== Target of myb1 like 1 membrane trafficking protein (TOM1L1), Chlorocebus sabaeus ==

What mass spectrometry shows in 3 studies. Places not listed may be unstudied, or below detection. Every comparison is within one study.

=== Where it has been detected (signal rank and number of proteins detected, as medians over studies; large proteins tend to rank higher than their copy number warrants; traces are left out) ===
* Vero E6 cells | rank 2300 of 6100 (1 study)
* Vero E6 cells (Chlorocebus sabaeus with Severe acute respiratory syndrome coronavirus 2) | rank 2400 of 5300 (2 studies, 2300 to 2400)
* COS-7 cells | rank 4400 of 7900 (1 study)